Title: MGAL_10B038529 (Tropomyosin), Mytilus galloprovincialis

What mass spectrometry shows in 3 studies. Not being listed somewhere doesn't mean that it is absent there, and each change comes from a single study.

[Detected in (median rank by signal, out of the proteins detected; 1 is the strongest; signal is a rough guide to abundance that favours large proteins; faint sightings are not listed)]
* hemocytes  #29 of 1100 (1 study)
* gill  #240 of 3600 (1 study)
* oocytes  #780 of 2700 (1 study)